# At3g52920 Uncharacterized protein At3g52920, Arabidopsis thaliana

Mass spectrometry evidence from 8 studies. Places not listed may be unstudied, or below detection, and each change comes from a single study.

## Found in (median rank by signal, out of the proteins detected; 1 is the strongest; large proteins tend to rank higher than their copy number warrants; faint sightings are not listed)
whole plant — no. 2000 of 6500 (3 studies, 1900 to 4100)
leaf — no. 1600 of 3300 (2 studies, 1100 to 2000)
mature pollen — no. 2000 of 3700 (1 study)

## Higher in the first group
whole seedlings of Arabidopsis thaliana Col-0 grown 3 days in the dark | 24 h white light vs 0 h (etiolated) | 2.5x (n=3)
Arabidopsis thaliana Col-0 plants | nitrogen starvation vs control with nitrogen | 1.8x (n=4)
Arabidopsis thaliana plants | nitrogen starvation vs control with nitrogen, in atg5 knockout | 1.8x (n=4)
Arabidopsis thaliana plants | nitrogen starvation vs control with nitrogen, in atg7 knockout | 1.6x (n=4)

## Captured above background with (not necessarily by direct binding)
streptavidin pull-downs from 5-day-old Arabidopsis thaliana whole seedlings | TurboID-YFP-LTI6b pull-down vs no-bait background control, in Col-0 | quantified only in Col-0 LTI6b bait (n=3)
streptavidin pull-downs from biotin-treated Col-0 seedlings expressing TurboID-YFP-LTI6b vs streptavidin pull-downs from biotin-treated Col-0 seedlings without TurboID construct | TurboID-YFP-LTI6b pull-down vs untagged Col-0 background | quantified only in LTI6b in Col-0 (n=3)
streptavidin pull-downs from biotin-treated rhm1-1 mutant seedlings expressing TurboID-YFP-LTI6b vs streptavidin pull-downs from biotin-treated rhm1-1 mutant seedlings without TurboID construct | TurboID-YFP-LTI6b pull-down vs untagged rhm1-1 background | quantified only in LTI6b in rhm1-1 (n=3)